Arabidopsis thaliana At5g42720 (Beta-1,3-glucanase-like protein)

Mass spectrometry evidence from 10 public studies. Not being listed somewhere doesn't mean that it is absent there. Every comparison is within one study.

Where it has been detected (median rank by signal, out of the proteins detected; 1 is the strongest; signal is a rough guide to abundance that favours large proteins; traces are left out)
- seedling	rank 2100 of 5800 (3 studies, 2100 to 4300)
- leaf	rank 2200 of 4300 (1 study)
- root	rank 3800 of 7800 (2 studies, 3100 to 4500)
- shoot	rank 3900 of 6100 (2 studies, 3600 to 4100)

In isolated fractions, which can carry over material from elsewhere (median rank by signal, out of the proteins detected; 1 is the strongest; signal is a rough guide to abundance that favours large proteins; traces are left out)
- root, plasma membrane	rank 760 of 4800 (1 study)
- cultured cells, clathrin-coated vesicles	rank 940 of 3400 (1 study)

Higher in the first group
- nitrogen starvation vs control with nitrogen, in atg7 knockout, in Arabidopsis thaliana plants: quantified only in atg7 N starvation (n=4)
- nitrogen starvation vs control with nitrogen, in atg8 nine-gene mutant, in Arabidopsis thaliana plants: 1.5× (n=4)

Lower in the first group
- 10 mM KNO3 vs 1 mM KNO3, in Col-0 wild type, in roots of 11-day-old Arabidopsis thaliana seedlings: 2.1× (n=4)
- 10 mM KNO3 vs 1 mM KNO3, in anac mutant, in roots of 11-day-old Arabidopsis thaliana seedlings: 2.6× (n=3)
- nitrogen starvation vs control with nitrogen, in atg5 knockout, in Arabidopsis thaliana plants: 6.3× (n=4)